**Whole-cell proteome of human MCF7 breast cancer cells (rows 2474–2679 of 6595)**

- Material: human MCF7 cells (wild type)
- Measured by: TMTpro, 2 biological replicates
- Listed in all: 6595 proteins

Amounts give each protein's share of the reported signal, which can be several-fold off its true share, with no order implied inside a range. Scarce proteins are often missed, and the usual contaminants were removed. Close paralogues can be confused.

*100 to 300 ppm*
gene	accession
ACBD7	Q8N6N7
ATP6V1H	Q9UI12
CBS	P35520
CPSF7	Q8N684
CWC27	Q6UX04
CYP51A1	Q16850
DNAJB11	Q9UBS4
DNAJC10	Q8IXB1
DPP7	Q9UHL4
EHBP1L1	Q8N3D4
EIF3K	Q9UBQ5
EPN1	Q9Y6I3
ERBB3	P21860
FAM114A1	Q8IWE2
FAM120B	Q96EK7
HECTD1	Q9ULT8
HOOK3	Q86VS8
IFT27	Q9BW83
INTS5	Q6P9B9
LYPLA2	O95372
MAP3K20	Q9NYL2
MCEE	Q96PE7
MRPL24	Q96A35
MRPL28	Q13084
MYO9B	Q13459
NF1	P21359
NUBP2	Q9Y5Y2
PCID2	Q5JVF3
PHF3	Q92576
PHYH	O14832
POLDIP2	Q9Y2S7
PPP1R3D	O95685
PPP4R3B	Q5MIZ7
PRKAR2B	P31323
PRRC2A	P48634
PUM1	Q14671
RAB5A	P20339
RABL3	Q5HYI8
REXO4	Q9GZR2
RPL31	P62899
RUFY2	Q8WXA3
SCCPDH	Q8NBX0
SHROOM2	Q13796
SLC25A12	O75746
SLC39A6	Q13433
SMC5	Q8IY18
SNRPA	P09012
TRUB1	Q8WWH5
VAMP8	Q9BV40
VPS39	Q96JC1
YY1	P25490
ZRANB2	O95218

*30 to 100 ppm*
gene name	accession
AAGAB	Q6PD74
AASDHPPT	Q9NRN7
ACP1	P24666
AIDA	Q96BJ3
AIF1L	Q9BQI0
AKAP17A	Q02040
ALAD	P13716
ALKBH5	Q6P6C2
ANKRD17	O75179
APIP	Q96GX9
APOO	Q9BUR5
AREL1	O15033
ARF5	P84085
ARHGEF12	Q9NZN5
ARHGEF7	Q14155
ATM	Q13315
BAX	Q07812
BCKDHA	P12694
BLTP3A	Q6BDS2
BSPRY	Q5W0U4
C9orf78	Q9NZ63
CAMSAP3	Q9P1Y5
CAPZA2	P47755
CASP6	P55212
CCDC86	Q9H6F5
CCDC93	Q567U6
CFL2	Q9Y281
CLPP	Q16740
CLU	P10909
CNN2	Q99439
COG1	Q8WTW3
COL12A1	Q99715
COPS7A	Q9UBW8
COX7A2L	O14548
CSNK2A2	P19784
DBN1	Q16643
DDX19A	Q9NUU7
DFFA	O00273
DNAJA3	Q96EY1
DPP9	Q86TI2
DTD1	Q8TEA8
DUS2	Q9NX74
DUSP23	Q9BVJ7
EBNA1BP2	Q99848
EHMT1	Q9H9B1
EPB41L1	Q9H4G0
ERCC2	P18074
ERI3	O43414
EXOSC5	Q9NQT4
FNBP1	Q96RU3
FOXRED1	Q96CU9
GABPA	Q06546
GALK2	Q01415
GCDH	Q92947
GOPC	Q9HD26
GPAA1	O43292
H3Y2	P0DPK5
HINT2	Q9BX68
HPCAL1	P37235
IBA57	Q5T440
KDM2A	Q9Y2K7
KPNA1	P52294
KPNA6	O60684
LACTB2	Q53H82
LAP3	P28838
LNPK	Q9C0E8
MBD3	O95983
METTL1	Q9UBP6
MIS12	Q9H081
MLH1	P40692
MOCS3	O95396
MRPL3	P09001
MRPL46	Q9H2W6
MRPS28	Q9Y2Q9
MTMR12	Q9C0I1
MTPAP	Q9NVV4
MYO1E	Q12965
NAGLU	P54802
NCBP2	P52298
NDUFB3	O43676
NIPSNAP3A	Q9UFN0
NKRF	O15226
NSD2	O96028
OSTF1	Q92882
OVCA2	Q8WZ82
OXA1L	Q15070
PAWR	Q96IZ0
PDCL3	Q9H2J4
PDK3	Q15120
PDPK1	O15530
PHPT1	Q9NRX4
PI4KB	Q9UBF8
PIK3R2	O00459
PLRG1	O43660
PMM1	Q92871
POGLUT3	Q7Z4H8
PPM1H	Q9ULR3
PPP1R13L	Q8WUF5
PSMB1	P20618
PTPN12	Q05209
PYCR3	Q53H96
QDPR	P09417
RABEP2	Q9H5N1
RAC1	P63000
RAVER1	Q8IY67
RBM22	Q9NW64
RPA2	P15927
SBF1	O95248
SCAF1	Q9H7N4
SEC24A	O95486
SHPK	Q9UHJ6
SLC7A5	Q01650
SMARCAD1	Q9H4L7
SNRNP40	Q96DI7
SNRPD3	P62318
SNX4	O95219
SNX8	Q9Y5X2
SORT1	Q99523
SPTLC2	O15270
SRSF10	O75494
SRSF7	Q16629
STAU2	Q9NUL3
TAF15	Q92804
TAX1BP1	Q86VP1
TBC1D10A	Q9BXI6
TDRD7	Q8NHU6
TEX2	Q8IWB9
THYN1	Q9P016
TLE3	Q04726
TM7SF2	O76062
TMED5	Q9Y3A6
TMX3	Q96JJ7
TOLLIP	Q9H0E2
TOMM22	Q9NS69
TRAF2	Q12933
TRIP4	Q15650
TRIR	Q9BQ61
TSEN34	Q9BSV6
TSPAN31	Q12999
TTC19	Q6DKK2
UBE2M	P61081
UBQLN4	Q9NRR5
UBXN1	Q04323
UBXN7	O94888
UEVLD	Q8IX04
UFSP2	Q9NUQ7
USP48	Q86UV5
VARS2	Q5ST30
VPS26B	Q4G0F5
VPS33A	Q96AX1
WDR6	Q9NNW5
YIPF4	Q9BSR8
ZNF518B	Q9C0D4
ZNF687	Q8N1G0